**Aggrecan core protein (ACAN) in Bos taurus**

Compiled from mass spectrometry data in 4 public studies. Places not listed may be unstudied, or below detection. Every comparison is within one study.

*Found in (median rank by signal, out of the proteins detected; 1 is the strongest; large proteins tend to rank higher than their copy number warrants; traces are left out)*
* blood serum  #280 of 400 (1 study)

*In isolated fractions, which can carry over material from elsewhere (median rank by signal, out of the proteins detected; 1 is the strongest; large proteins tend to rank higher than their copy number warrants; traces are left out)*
* articular cartilage, culture medium  #2 of 470 (1 study)
* bone, guanidine HCl extract  #65 of 620 (1 study)
* ovarian medulla, decellularized extracellular matrix  #450 of 2200 (1 study)

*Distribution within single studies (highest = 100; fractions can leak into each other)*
* ovarian medulla decellularized extracellular matrix 100, ovarian cortex decellularized extracellular matrix 50, oviduct decellularized extracellular matrix 18, endometrium decellularized extracellular matrix 11

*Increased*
* culture medium of knee articular cartilage explants from 1-2-week-old calves; injury plus cytokines vs untreated: 1.8× (n=3)